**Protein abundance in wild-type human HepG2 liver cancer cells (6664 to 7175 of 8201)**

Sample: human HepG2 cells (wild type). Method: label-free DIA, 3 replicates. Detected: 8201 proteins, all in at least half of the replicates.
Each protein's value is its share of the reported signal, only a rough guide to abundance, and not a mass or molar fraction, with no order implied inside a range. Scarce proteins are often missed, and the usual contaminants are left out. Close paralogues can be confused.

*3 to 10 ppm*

| Gene | Description |
| --- | --- |
| ABCC10 | ATP-binding cassette sub-family C member 10 |
| ACTG1 | Actin, cytoplasmic 2 |
| AMMECR1L | AMMECR1-like protein |
| AMN | Protein amnionless |
| AMZ2 | Archaemetzincin-2 |
| ANKRD39 | Ankyrin repeat domain-containing protein 39 |
| AP4B1 | AP-4 complex subunit beta-1 |
| AP5S1 | AP-5 complex subunit sigma-1 |
| AP5Z1 | AP-5 complex subunit zeta-1 |
| APPBP2 | Amyloid protein-binding protein 2 |
| ARFGEF3 | Brefeldin A-inhibited guanine nucleotide-exchange protein 3 |
| ARL6 | ADP-ribosylation factor-like protein 6 |
| BCAP29 | B-cell receptor-associated protein |
| BMP1 | Bone morphogenetic protein 1 |
| C6orf136 | Uncharacterized protein C6orf136 |
| CACTIN | Splicing factor Cactin |
| CASD1 | N-acetylneuraminate (7)9-O-acetyltransferase |
| CBX2 | Chromobox protein homolog 2 |
| CCDC90B | Coiled-coil domain-containing protein 90B, mitochondrial |
| CDC6 | Cell division control protein 6 homolog |
| CENATAC | Centrosomal AT-AC splicing factor |
| CEP41 | Centrosomal protein of 41 kDa |
| CERS1 | Ceramide synthase 1 |
| CLK1 | Dual specificity protein kinase CLK1 |
| COL4A2 | Collagen alpha-2(IV) chain |
| CREB3L2 | Cyclic AMP-responsive element-binding protein 3-like protein 2 |
| DDR1 | Epithelial discoidin domain-containing receptor 1 |
| DENND4A | C-myc promoter-binding protein |
| DHTKD1 | 2-oxoadipate dehydrogenase complex component E1 |
| DIPK1A | Divergent protein kinase domain 1A |
| DLG5 | Disks large homolog 5 |
| DNA2 | DNA replication ATP-dependent helicase/nuclease DNA2 |
| DNMT3B | DNA (cytosine-5)-methyltransferase 3B |
| DONSON | Protein downstream neighbor of Son |
| DXO | Decapping and exoribonuclease protein |
| E2F6 | Transcription factor E2F6 |
| EFHC1 | EF-hand domain-containing protein 1 |
| EID2 | EP300-interacting inhibitor of differentiation 2 |
| ELP5 | Elongator complex protein 5 |
| EML3 | Echinoderm microtubule-associated protein-like 3 |
| EML6 | Echinoderm microtubule-associated protein-like 6 |
| F8A1 | 40-kDa huntingtin-associated protein |
| FBRSL1 | Fibrosin-1-like protein |
| FGFR3 | Fibroblast growth factor receptor 3 |
| FILIP1L | Filamin A-interacting protein 1-like |
| FNIP1 | Folliculin-interacting protein 1 |
| FOXO3 | Forkhead box protein O3 |
| FPGT | Fucose-1-phosphate guanylyltransferase |
| FRY | Protein furry homolog |
| FUT6 | 4-galactosyl-N-acetylglucosaminide 3-alpha-L-fucosyltransferase FUT6 |
| GABPB1 | GA-binding protein subunit beta-1 |
| GIGYF1 | GRB10-interacting GYF protein 1 |
| GLRX2 | Glutaredoxin-2, mitochondrial |
| GPATCH2 | G patch domain-containing protein 2 |
| GTSE1 | G2 and S phase-expressed protein 1 |
| HABP2 | Factor VII-activating protease |
| HDDC3 | Guanosine-3',5'-bis(diphosphate) 3'-pyrophosphohydrolase MESH1 |
| HELB | DNA helicase B |
| HMG20B | SWI/SNF-related matrix-associated actin-dependent regulator of chromatin subfamily E member 1-related |
| HOMER3 | Homer protein homolog 3 |
| HPR | Haptoglobin-related protein |
| HSP90AB4P | Putative heat shock protein HSP 90-beta 4 |
| IFFO2 | Intermediate filament family orphan 2 |
| INPP5K | Inositol polyphosphate 5-phosphatase K |
| IRAK2 | Interleukin-1 receptor-associated kinase-like 2 |
| ITPKC | Inositol-trisphosphate 3-kinase C |
| JRKL | Jerky protein homolog-like |
| KBTBD7 | Kelch repeat and BTB domain-containing protein 7 |
| KBTBD8 | Kelch repeat and BTB domain-containing protein 8 |
| KCTD21 | BTB/POZ domain-containing protein KCTD21 |
| KDM2B | Lysine-specific demethylase 2B |
| KDM4A | Lysine-specific demethylase 4A |
| KIAA1191 | Putative monooxygenase p33MONOX |
| KIF3B | Kinesin-like protein KIF3B |
| KIFC3 | Kinesin-like protein KIFC3 |
| KLF3 | Krueppel-like factor 3 |
| KXD1 | KxDL motif-containing protein 1 |
| KYAT1 | Kynurenine--oxoglutarate transaminase 1 |
| L1CAM | Neural cell adhesion molecule L1 |
| LIN9 | Protein lin-9 homolog |
| LRP5 | Low-density lipoprotein receptor-related protein 5 |
| LRRC42 | Leucine-rich repeat-containing protein 42 |
| MAN1A2 | Mannosyl-oligosaccharide 1,2-alpha-mannosidase IB |
| MARCHF6 | E3 ubiquitin-protein ligase MARCHF6 |
| MBD4 | Methyl-CpG-binding domain protein 4 |
| MCM10 | Protein MCM10 homolog |
| MICALL1 | MICAL-like protein 1 |
| MIER3 | Mesoderm induction early response protein 3 |
| MISP | Mitotic interactor and substrate of PLK1 |
| MON1B | Vacuolar fusion protein MON1 homolog B |
| MPZ | Myelin protein P0 |
| MROH1 | Maestro heat-like repeat-containing protein family member 1 |
| MSANTD2 | Myb/SANT-like DNA-binding domain-containing protein 2 |
| MVB12A | Multivesicular body subunit 12A |
| NCOA7 | Nuclear receptor coactivator 7 |
| NECTIN1 | Nectin-1 |
| NHSL3 | NHS-like protein 3 |
| OSGEPL1 | tRNA N6-adenosine threonylcarbamoyltransferase, mitochondrial |
| PAAT | ATPase PAAT |
| PALM | Paralemmin-1 |
| PALM3 | Paralemmin-3 |
| PCGF6 | Polycomb group RING finger protein 6 |
| PCK1 | Phosphoenolpyruvate carboxykinase, cytosolic [GTP] |
| PCNT | Pericentrin |
| PCSK6 | Proprotein convertase subtilisin/kexin type 6 |
| PHF1 | PHD finger protein 1 |
| PIEZO1 | Piezo-type mechanosensitive ion channel component 1 |
| PIGL | N-acetylglucosaminyl-phosphatidylinositol de-N-acetylase |
| PIGN | GPI ethanolamine phosphate transferase 1 |
| PIKFYVE | 1-phosphatidylinositol 3-phosphate 5-kinase |
| PIMREG | Protein PIMREG |
| PINX1 | PIN2/TERF1-interacting telomerase inhibitor 1 |
| PLEKHJ1 | Pleckstrin homology domain-containing family J member 1 |
| PLEKHO2 | Pleckstrin homology domain-containing family O member 2 |
| PLIN4 | Perilipin-4 |
| POLR1H | DNA-directed RNA polymerase I subunit RPA12 |
| PRMT9 | Protein arginine N-methyltransferase 9 |
| PSMC3IP | Homologous-pairing protein 2 homolog |
| PTGR2 | Prostaglandin reductase 2 |
| PTPRU | Receptor-type tyrosine-protein phosphatase U |
| R3HCC1 | R3H and coiled-coil domain-containing protein 1 |
| RAB11FIP4 | Rab11 family-interacting protein 4 |
| RAB11FIP5 | Rab11 family-interacting protein 5 |
| RAB3B | Ras-related protein Rab-3B |
| RAB42 | Ras-related protein Rab-42 |
| RAD17 | Cell cycle checkpoint protein RAD17 |
| RANGRF | Ran guanine nucleotide release factor |
| RASSF7 | Ras association domain-containing protein 7 |
| RBP2 | Retinol-binding protein 2 |
| RP9 | Retinitis pigmentosa 9 protein |
| RSAD1 | Radical S-adenosyl methionine domain-containing protein 1, mitochondrial |
| SAMD4A | Protein Smaug homolog 1 |
| SCAP | Sterol regulatory element-binding protein cleavage-activating protein |
| SETMAR | Histone-lysine N-methyltransferase SETMAR |
| SH2B1 | SH2B adapter protein 1 |
| SHB | SH2 domain-containing adapter protein B |
| SIK2 | Serine/threonine-protein kinase SIK2 |
| SIKE1 | Suppressor of IKBKE 1 |
| SINHCAF | SIN3-HDAC complex-associated factor |
| SLC25A30 | Kidney mitochondrial carrier protein 1 |
| SLC2A9 | Solute carrier family 2, facilitated glucose transporter member 9 |
| SLC35D2 | Nucleotide sugar transporter SLC35D2 |
| SLC36A1 | Proton-coupled amino acid transporter 1 |
| SLC38A7 | Sodium-coupled neutral amino acid transporter 7 |
| SLC49A4 | Solute carrier family 49 member 4 |
| SLC66A2 | Solute carrier family 66 member 2 |
| SLC7A6OS | Probable RNA polymerase II nuclear localization protein SLC7A6OS |
| SMPD1 | Sphingomyelin phosphodiesterase |
| SNAPC3 | snRNA-activating protein complex subunit 3 |
| SNRNP48 | U11/U12 small nuclear ribonucleoprotein 48 kDa protein |
| SNX10 | Sorting nexin-10 |
| SP1 | Transcription factor Sp1 |
| SP110 | Sp110 nuclear body protein |
| SPATA33 | Spermatogenesis-associated protein 33 |
| SPPL2B | Signal peptide peptidase-like 2B |
| SRSF8 | Serine/arginine-rich splicing factor 8 |
| SSC4D | Scavenger receptor cysteine-rich domain-containing group B protein |
| ST3GAL1 | CMP-N-acetylneuraminate-beta-galactosamide-alpha-2,3-sialyltransferase 1 |
| STK10 | Serine/threonine-protein kinase 10 |
| STK11IP | Serine/threonine-protein kinase 11-interacting protein |
| SULF2 | Extracellular sulfatase Sulf-2 |
| SUPT3H | Transcription initiation protein SPT3 homolog |
| TAF1D | TATA box-binding protein-associated factor RNA polymerase I subunit D |
| TANK | TRAF family member-associated NF-kappa-B activator |
| TBCK | TBC domain-containing protein kinase-like protein |
| TCTN3 | Tectonic-3 |
| TFR2 | Transferrin receptor protein 2 |
| THAP12 | 52 kDa repressor of the inhibitor of the protein kinase |
| THAP9 | DNA transposase THAP9 |
| TM7SF3 | Transmembrane 7 superfamily member 3 |
| TMEM147 | BOS complex subunit TMEM147 |
| TMEM179B | Transmembrane protein 179B |
| TMUB2 | Transmembrane and ubiquitin-like domain-containing protein 2 |
| TNFAIP8L1 | Tumor necrosis factor alpha-induced protein 8-like protein 1 |
| TRIT1 | tRNA dimethylallyltransferase |
| TTC14 | Tetratricopeptide repeat protein 14 |
| TTLL4 | Tubulin monoglutamylase TTLL4 |
| TYSND1 | Peroxisomal leader peptide-processing protease |
| UBE2F | NEDD8-conjugating enzyme UBE2F |
| UBE3B | Ubiquitin-protein ligase E3B |
| UPF3A | Regulator of nonsense transcripts 3A |
| USP1 | Ubiquitin carboxyl-terminal hydrolase 1 |
| USP30 | Ubiquitin carboxyl-terminal hydrolase 30 |
| USP6NL | USP6 N-terminal-like protein |
| UVSSA | UV-stimulated scaffold protein A |
| VPS37A | Vacuolar protein sorting-associated protein 37A |
| WASF3 | Actin-binding protein WASF3 |
| WASHC2C | WASH complex subunit 2C |
| WFIKKN1 | WAP, Kazal, immunoglobulin, Kunitz and NTR domain-containing protein 1 |
| XRCC3 | DNA repair protein XRCC3 |
| YEATS2 | YEATS domain-containing protein 2 |
| ZC3H3 | Zinc finger CCCH domain-containing protein 3 |
| ZCCHC17 | Zinc finger CCHC domain-containing protein 17 |
| ZDHHC7 | Palmitoyltransferase ZDHHC7 |
| ZKSCAN1 | Zinc finger protein with KRAB and SCAN domains 1 |
| ZMIZ2 | Zinc finger MIZ domain-containing protein 2 |
| ZMYND11 | Zinc finger MYND domain-containing protein 11 |
| ZNF219 | Zinc finger protein 219 |
| ZNF444 | Zinc finger protein 444 |
| ZNF670 | Zinc finger protein 670 |
| ZNF771 | Zinc finger protein 771 |
| ZNF831 | Zinc finger protein 831 |
| ZNRF2 | E3 ubiquitin-protein ligase ZNRF2 |
| ZYG11B | Protein zyg-11 homolog B |

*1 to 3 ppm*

| Gene | Protein |
| --- | --- |
| ABCC5 | ATP-binding cassette sub-family C member 5 |
| ABCG2 | Broad substrate specificity ATP-binding cassette transporter ABCG2 |
| ABHD18 | Abhydrolase domain containing 18 |
| ABHD5 | 1-acylglycerol-3-phosphate O-acyltransferase ABHD5 |
| ACD | Adrenocortical dysplasia protein homolog |
| ACSM3 | Acyl-coenzyme A synthetase ACSM3, mitochondrial |
| ACY3 | N-acyl-aromatic-L-amino acid amidohydrolase (carboxylate-forming) |
| ADAP1 | Arf-GAP with dual PH domain-containing protein 1 |
| ADARB1 | Double-stranded RNA-specific editase 1 |
| ADAT1 | tRNA-specific adenosine deaminase 1 |
| ADCK1 | AarF domain-containing protein kinase 1 |
| ADGRL2 | Adhesion G protein-coupled receptor L2 |
| ADNP2 | Activity-dependent neuroprotector homeobox protein 2 |
| AFF1 | AF4/FMR2 family member 1 |
| AKAP7 | A-kinase anchor protein 7 isoform gamma |
| ALKBH3 | Alpha-ketoglutarate-dependent dioxygenase alkB homolog 3 |
| ALKBH8 | tRNA (carboxymethyluridine(34)-5-O)-methyltransferase ALKBH8 |
| ALMS1 | Centrosome-associated protein ALMS1 |
| ALS2 | Alsin |
| ANAPC13 | Anaphase-promoting complex subunit 13 |
| ANGEL2 | Protein angel homolog 2 |
| ANTXR2 | Anthrax toxin receptor |
| AP3S2 | AP-3 complex subunit sigma-2 |
| APH1A | Gamma-secretase subunit APH-1A |
| ARHGAP21 | Rho GTPase-activating protein 21 |
| ARHGAP29 | Rho GTPase-activating protein 29 |
| ARHGEF11 | Rho guanine nucleotide exchange factor 11 |
| ARID4A | AT-rich interactive domain-containing protein 4A |
| ASB1 | Ankyrin repeat and SOCS box protein 1 |
| ASNSD1 | Asparagine synthetase domain-containing protein 1 |
| ASXL2 | Putative Polycomb group protein ASXL2 |
| ATAD5 | ATPase family AAA domain-containing protein 5 |
| ATF1 | Cyclic AMP-dependent transcription factor ATF-1 |
| ATXN1 | Ataxin-1 |
| ATXN3 | Ataxin-3 |
| BACH1 | Transcription regulator protein BACH1 |
| BAIAP2L2 | BAR/IMD domain-containing adapter protein 2-like 2 |
| BBX | HMG box transcription factor BBX |
| BLOC1S6 | Biogenesis of lysosome-related organelles complex 1 subunit 6 |
| BPGM | Bisphosphoglycerate mutase |
| BRCA1 | Breast cancer type 1 susceptibility protein |
| BRD9 | Bromodomain-containing protein 9 |
| C18orf21 | UPF0711 protein C18orf21 |
| CASKIN2 | Caskin-2 |
| CASP1 | Caspase-1 |
| CCNE1 | G1/S-specific cyclin-E1 |
| CD36 | Platelet glycoprotein 4 |
| CD40 | Tumor necrosis factor receptor superfamily member 5 |
| CDCA2 | Cell division cycle-associated protein 2 |
| CDK17 | Cyclin-dependent kinase 17 |
| CDK18 | Cyclin-dependent kinase 18 |
| CENPK | Centromere protein K |
| CENPT | Centromere protein T |
| CEP44 | Centrosomal protein of 44 kDa |
| CEP76 | Centrosomal protein of 76 kDa |
| CETN3 | Centrin-3 |
| CHD6 | Chromodomain-helicase-DNA-binding protein 6 |
| CIAO3 | Cytosolic iron-sulfur assembly component 3 |
| CIZ1 | Cip1-interacting zinc finger protein |
| CKAP2L | Cytoskeleton-associated protein 2-like |
| CLDND1 | Claudin domain-containing protein 1 |
| CLEC3B | Tetranectin |
| CMC4 | Cx9C motif-containing protein 4 |
| CNKSR3 | Connector enhancer of kinase suppressor of ras 3 |
| CNNM2 | Metal transporter CNNM2 |
| CNTROB | Centrobin |
| COA5 | Cytochrome c oxidase assembly factor 5 |
| COMMD1 | COMM domain-containing protein 1 |
| COMMD3-BMI1 | Polycomb complex protein BMI-1 |
| COX18 | Cytochrome c oxidase assembly protein COX18, mitochondrial |
| CPNE2 | Copine-2 |
| CPTP | Ceramide-1-phosphate transfer protein |
| CYP24A1 | 1,25-dihydroxyvitamin D(3) 24-hydroxylase, mitochondrial |
| DALRD3 | DALR anticodon-binding domain-containing protein 3 |
| DCAF4 | DDB1- and CUL4-associated factor 4 |
| DDHD1 | Phospholipase DDHD1 |
| DENND11 | DENN domain-containing protein 11 |
| DGCR2 | Integral membrane protein DGCR2/IDD |
| DOCK6 | Dedicator of cytokinesis protein 6 |
| DPH7 | Diphthine methyltransferase |
| DUSP22 | Dual specificity protein phosphatase 22 |
| DYNLT3 | Dynein light chain Tctex-type 3 |
| EEF1AKMT2 | EEF1A lysine methyltransferase 2 |
| EFNB1 | Ephrin-B1 |
| ELF2 | ETS-related transcription factor Elf-2 |
| ELP4 | Elongator complex protein 4 |
| EPG5 | Ectopic P granules protein 5 homolog |
| ERN1 | Serine/threonine-protein kinase/endoribonuclease IRE1 |
| FAAP100 | Fanconi anemia core complex-associated protein 100 |
| FAM3A | Protein FAM3A |
| FANCA | Fanconi anemia group A protein |
| FANCG | Fanconi anemia group G protein |
| FASTK | Fas-activated serine/threonine kinase |
| FBRS | Fibrosin |
| FBXL15 | F-box/LRR-repeat protein 15 |
| FBXL20 | F-box/LRR-repeat protein 20 |
| FIGN | Fidgetin |
| FIRRM | FIGNL1-interacting regulator of recombination and mitosis |
| FUNDC1 | FUN14 domain-containing protein 1 |
| FYCO1 | FYVE and coiled-coil domain-containing protein 1 |
| FZR1 | Fizzy-related protein homolog |
| G2E3 | G2/M phase-specific E3 ubiquitin-protein ligase |
| GARRE1 | Granule associated Rac and RHOG effector protein 1 |
| GATA4 | Transcription factor GATA-4 |
| GCKR | Glucokinase regulatory protein |
| GLCE | D-glucuronyl C5-epimerase |
| GNMT | Glycine N-methyltransferase |
| GZF1 | GDNF-inducible zinc finger protein 1 |
| HDAC10 | Polyamine deacetylase HDAC10 |
| HMGXB4 | HMG domain-containing protein 4 |
| HOMEZ | Homeobox and leucine zipper protein Homez |
| ICE2 | Little elongation complex subunit 2 |
| IGFBP1 | Insulin-like growth factor-binding protein 1 |
| IGFBP3 | Insulin-like growth factor-binding protein 3 |
| IL13RA1 | Interleukin-13 receptor subunit alpha-1 |
| IL18 | Interleukin-18 |
| INO80E | INO80 complex subunit E |
| INSIG2 | Insulin-induced gene 2 protein |
| ITGB2 | Integrin beta-2 |
| ITGB4 | Integrin beta-4 |
| ITPRIP | Inositol 1,4,5-trisphosphate receptor-interacting protein |
| KAT5 | Histone acetyltransferase KAT5 |
| KATNAL1 | Katanin p60 ATPase-containing subunit A-like 1 |
| KBTBD2 | Kelch repeat and BTB domain-containing protein 2 |
| KLHL36 | Kelch-like protein 36 |
| LAGE3 | EKC/KEOPS complex subunit LAGE3 |
| LENG1 | Leukocyte receptor cluster member 1 |
| LIG4 | DNA ligase 4 |
| LIMD2 | LIM domain-containing protein 2 |
| LRIG2 | Leucine-rich repeats and immunoglobulin-like domains protein 2 |
| LRIG3 | Leucine-rich repeats and immunoglobulin-like domains protein 3 |
| MAFG | Transcription factor MafG |
| MAGEF1 | Melanoma-associated antigen F1 |
| MAP3K2 | Mitogen-activated protein kinase kinase kinase 2 |
| MAST3 | Microtubule-associated serine/threonine-protein kinase 3 |
| MASTL | Serine/threonine-protein kinase greatwall |
| MED21 | Mediator of RNA polymerase II transcription subunit 21 |
| MED26 | Mediator of RNA polymerase II transcription subunit 26 |
| METAP1D | Methionine aminopeptidase 1D, mitochondrial |
| METTL26 | Methyltransferase-like 26 |
| MFAP3 | Microfibril-associated glycoprotein 3 |
| MFSD1 | Lysosomal dipeptide transporter MFSD1 |
| Mgu | Uroporphyrinogen-III synthase |
| MISP3 | Uncharacterized protein MISP3 |
| MKS1 | Tectonic-like complex member MKS1 |
| MOCS1 | Molybdenum cofactor biosynthesis protein 1 |
| MON1A | Vacuolar fusion protein MON1 homolog A |
| MRNIP | MRN complex-interacting protein |
| MSI1 | RNA-binding protein Musashi homolog 1 |
| MSL1 | Male-specific lethal 1 homolog |
| MT-CO3 | Cytochrome c oxidase subunit 3 |
| MTFMT | Methionyl-tRNA formyltransferase, mitochondrial |
| MTRES1 | Mitochondrial transcription rescue factor 1 |
| MTURN | Maturin |
| NAT8 | N-acetyltransferase 8 |
| NBR1 | Next to BRCA1 gene 1 protein |
| NCOA6 | Nuclear receptor coactivator 6 |
| NECTIN3 | Nectin-3 |
| NEIL2 | Endonuclease 8-like 2 |
| NEO1 | Neogenin |
| NF1 | Neurofibromin |
| NLRC3 | NLR family CARD domain-containing protein 3 |
| NMNAT3 | Nicotinamide/nicotinic acid mononucleotide adenylyltransferase 3 |
| NOMO2 | BOS complex subunit NOMO2 |
| NPC1L1 | NPC1-like intracellular cholesterol transporter 1 |
| NPNT | Nephronectin |
| NR2C1 | Nuclear receptor subfamily 2 group C member 1 |
| NR2F1 | COUP transcription factor 1 |
| NSUN3 | tRNA (cytosine(34)-C(5))-methyltransferase, mitochondrial |
| NTAQ1 | Protein N-terminal glutamine amidohydrolase |
| NUDT7 | Peroxisomal coenzyme A diphosphatase NUDT7 |
| OMA1 | Metalloendopeptidase OMA1, mitochondrial |
| OPTN | Optineurin |
| PACS2 | Phosphofurin acidic cluster sorting protein 2 |
| PAFAH2 | Platelet-activating factor acetylhydrolase 2, cytoplasmic |
| PAGR1 | PAXIP1-associated glutamate-rich protein 1 |
| PARP16 | Protein mono-ADP-ribosyltransferase PARP16 |
| PBLD | Phenazine biosynthesis-like domain-containing protein |
| PCSK9 | Proprotein convertase subtilisin/kexin type 9 |
| PCYT1B | Choline-phosphate cytidylyltransferase B |
| PDCD7 | Programmed cell death protein 7 |
| PEAK1 | Inactive tyrosine-protein kinase PEAK1 |
| PHC1 | Polyhomeotic-like protein 1 |
| PIGQ | Phosphatidylinositol N-acetylglucosaminyltransferase subunit Q |
| PIK3R2 | Phosphatidylinositol 3-kinase regulatory subunit beta |
| PKMYT1 | Membrane-associated tyrosine- and threonine-specific cdc2-inhibitory kinase |
| PLEKHM1 | Pleckstrin homology domain-containing family M member 1 |
| PMS2 | Mismatch repair endonuclease PMS2 |
| POT1 | Protection of telomeres protein 1 |
| PPP3CC | Serine/threonine-protein phosphatase 2B catalytic subunit gamma isoform |
| PRDM15 | PR domain zinc finger protein 15 |
| PRKD3 | Serine/threonine-protein kinase D3 |
| PRKRIP1 | PRKR-interacting protein 1 |
| PROM1 | Prominin-1 |
| PRR11 | Proline-rich protein 11 |
| PRR14L | Protein PRR14L |
| PRR15 | Proline-rich protein 15 |
| PRR5 | Proline-rich protein 5 |
| PTGFRN | Prostaglandin F2 receptor negative regulator |
| PTPRM | Receptor-type tyrosine-protein phosphatase mu |
| PYROXD1 | Pyridine nucleotide-disulfide oxidoreductase domain-containing protein 1 |
| RAB28 | Ras-related protein Rab-28 |
| RAI1 | Retinoic acid-induced protein 1 |
| RALGAPA2 | Ral GTPase-activating protein subunit alpha-2 |
| RAPGEF1 | Rap guanine nucleotide exchange factor 1 |
| RBL2 | Retinoblastoma-like protein 2 |
| RFWD3 | E3 ubiquitin-protein ligase RFWD3 |
| RFXANK | DNA-binding protein RFXANK |
| RGL2 | Ral guanine nucleotide dissociation stimulator-like 2 |
| RGS10 | Regulator of G-protein signaling 10 |
| RGS3 | Regulator of G-protein signaling 3 |
| RHBDF2 | Inactive rhomboid protein 2 |
| RHOBTB1 | Rho-related BTB domain-containing protein 1 |
| RILP | Rab-interacting lysosomal protein |
| RNF121 | E3 ubiquitin ligase RNF121 |
| RNF128 | E3 ubiquitin-protein ligase RNF128 |
| RNF14 | E3 ubiquitin-protein ligase RNF14 |
| RNF166 | E3 ubiquitin-protein ligase RNF166 |
| ROGDI | Protein rogdi homolog |
| RPAP2 | Putative RNA polymerase II subunit B1 CTD phosphatase RPAP2 |
| RPGRIP1L | Protein fantom |
| RPP21 | Ribonuclease P protein subunit p21 |
| SAMD4B | Protein Smaug homolog 2 |
| SCNM1 | Sodium channel modifier 1 |
| SCRN3 | Secernin-3 |
| SEC16B | Protein transport protein Sec16B |
| SENP1 | Sentrin-specific protease 1 |
| SERAC1 | Protein SERAC1 |
| SFMBT1 | Scm-like with four MBT domains protein 1 |
| SGO2 | Shugoshin 2 |
| SH2D5 | SH2 domain-containing protein 5 |
| SHKBP1 | SH3KBP1-binding protein 1 |
| SHROOM1 | Protein Shroom1 |
| SIDT2 | SID1 transmembrane family member 2 |
| SIRT7 | NAD-dependent protein deacetylase sirtuin-7 |
| SKA3 | Spindle and kinetochore-associated protein 3 |
| SKI | Ski oncogene |
| SLC12A6 | Solute carrier family 12 member 6 |
| SLC1A2 | Excitatory amino acid transporter 2 |
| SLC25A46 | Mitochondrial outer membrane protein SLC25A46 |
| SLC25A52 | Mitochondrial nicotinamide adenine dinucleotide transporter SLC25A52 |
| SLC30A10 | Calcium/manganese antiporter SLC30A10 |
| SLC30A5 | Proton-coupled zinc antiporter SLC30A5 |
| SLC35A1 | CMP-sialic acid transporter |
| SLC35B3 | Adenosine 3'-phospho 5'-phosphosulfate transporter 2 |
| SLC43A2 | Large neutral amino acids transporter small subunit 4 |
| SLC46A1 | Proton-coupled folate transporter |
| SNX11 | Sorting nexin-11 |
| SPOP | Speckle-type POZ protein |
| SPRY1 | Protein sprouty homolog 1 |
| SRD5A3 | Polyprenal reductase |
| SRGAP1 | SLIT-ROBO Rho GTPase-activating protein 1 |
| SRSF12 | Serine/arginine-rich splicing factor 12 |
| STK32C | Serine/threonine-protein kinase 32C |
| SUV39H2 | Histone-lysine N-methyltransferase SUV39H2 |
| SYNJ1 | Synaptojanin-1 |
| TAF1A | TATA box-binding protein-associated factor RNA polymerase I subunit A |
| TAF1B | TATA box-binding protein-associated factor RNA polymerase I subunit B |
| TAF5L | TAF5-like RNA polymerase II p300/CBP-associated factor-associated factor 65 kDa subunit 5L |
| TAF8 | Transcription initiation factor TFIID subunit 8 |
| TANC1 | Protein TANC1 |
| TAPBPL | Tapasin-related protein |
| TAPT1 | Transmembrane anterior posterior transformation protein 1 homolog |
| THAP4 | Peroxynitrite isomerase THAP4 |
| TLCD1 | TLC domain-containing protein 1 |
| TMCC1 | Transmembrane and coiled-coil domains protein 1 |
| TMEM186 | Transmembrane protein 186 |
| TMEM237 | Transmembrane protein 237 |
| TMEM242 | Transmembrane protein 242 |
| TMEM37 | Voltage-dependent calcium channel gamma-like subunit |
| TMEM39A | Transmembrane protein 39A |
| TMEM68 | DGAT1/2-independent enzyme synthesizing storage lipids |
| TMTC4 | Protein O-mannosyl-transferase TMTC4 |
| TNFRSF12A | Tumor necrosis factor receptor superfamily member 12A |
| TNFRSF21 | Tumor necrosis factor receptor superfamily member 21 |
| TOP1MT | DNA topoisomerase I |
| TP53 | Cellular tumor antigen p53 |
| TPST2 | Protein-tyrosine sulfotransferase 2 |
| TRAF3IP1 | TRAF3-interacting protein 1 |
| TRAF4 | TNF receptor-associated factor 4 |
| TRMT10A | tRNA methyltransferase 10 homolog A |
| TSPYL4 | Testis-specific Y-encoded-like protein 4 |
| TTC39C | Tetratricopeptide repeat protein 39C |
| UBE2J2 | Ubiquitin-conjugating enzyme E2 J2 |
| UBN1 | Ubinuclein-1 |
| UBXN2A | UBX domain-containing protein 2A |
| UEVLD | Ubiquitin-conjugating enzyme E2 variant 3 |
| UNK | RING finger protein unkempt homolog |
| USP37 | Ubiquitin carboxyl-terminal hydrolase 37 |
| VLDLR | Very low-density lipoprotein receptor |
| VMA22 | Vacuolar ATPase assembly protein VMA22 |
| WDR47 | WD repeat-containing protein 47 |
| WDR89 | WD repeat-containing protein 89 |
| WWP1 | NEDD4-like E3 ubiquitin-protein ligase WWP1 |
| YBEY | Endoribonuclease YbeY |
| ZDHHC12 | Palmitoyltransferase ZDHHC12 |
| ZDHHC13 | Palmitoyltransferase ZDHHC13 |
| ZDHHC21 | Palmitoyltransferase ZDHHC21 |
| ZDHHC3 | Palmitoyltransferase ZDHHC3 |
| ZER1 | Protein zer-1 homolog |
| ZFP62 | Zinc finger protein 62 homolog |
| ZFP91 | E3 ubiquitin-protein ligase ZFP91 |
| ZNF185 | Zinc finger protein 185 |
| ZNF408 | Zinc finger protein 408 |
| ZNF460 | Zinc finger protein 460 |
| ZNF629 | Zinc finger protein 629 |
| ZNF800 | Zinc finger protein 800 |
| ZNFX1 | NFX1-type zinc finger-containing protein 1 |